## Cpamd8 C3 and PZP-like, alpha-2-macroglobulin domain containing 8, Rattus norvegicus [A0A8I6AG69]

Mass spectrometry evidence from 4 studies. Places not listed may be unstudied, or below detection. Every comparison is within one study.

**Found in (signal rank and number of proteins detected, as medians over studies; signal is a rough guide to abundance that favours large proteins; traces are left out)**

  cochlea [no. 1300 of 2000 (1 study)]
  heart [no. 2300 of 4600 (1 study)]
  neurointermediate lobe of pituitary [no. 2900 of 7000 (1 study)]

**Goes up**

  4 h after 13.5 min ischemia-reperfusion vs early time point, without preconditioning, in left ventricular myocardium of adult male Sprague-Dawley rats: 1.9× (n=8)